Energy-dependent translational throttle protein EttA (ettA) in Flavobacterium johnsoniae [A5FFT5]

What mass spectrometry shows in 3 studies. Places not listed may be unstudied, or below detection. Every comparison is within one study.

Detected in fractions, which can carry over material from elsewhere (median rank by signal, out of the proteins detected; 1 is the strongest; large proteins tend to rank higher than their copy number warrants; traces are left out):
* cultured cells, soluble fraction  rank 140 of 2400 (1 study)
* cultured cells, membranes  rank 300 of 1600 (1 study)
* cultured cells, outer membrane  rank 380 of 1800 (1 study)
* cultured cells, culture medium  rank 320 of 1200 (1 study)